**cysH, Adenosine 5'-phosphosulfate reductase 1 in Bacillus subtilis**

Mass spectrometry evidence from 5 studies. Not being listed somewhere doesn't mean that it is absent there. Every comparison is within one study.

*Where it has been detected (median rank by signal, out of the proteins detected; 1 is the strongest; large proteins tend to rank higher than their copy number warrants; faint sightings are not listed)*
• pellicle biofilm [#180 of 2500 (1 study)]
• cultured cells [#950 of 1600 (3 studies, 570 to 1000)]

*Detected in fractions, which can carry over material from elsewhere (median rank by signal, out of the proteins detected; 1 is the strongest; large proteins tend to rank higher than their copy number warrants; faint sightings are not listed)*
• cultured cells, cytosol [#180 of 1100 (1 study)]

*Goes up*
• transition phase vs late exponential phase, wild type [Bacillus subtilis 168 cells grown in LB]: 1.5x (n=4)

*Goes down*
• 20 h vs 8 h of biofilm growth [pellicle biofilm of Bacillus subtilis NCIB 3610]: 2.6x (n=3)
• 32 h vs 8 h of biofilm growth [pellicle biofilm of Bacillus subtilis NCIB 3610]: 2.4x (n=3)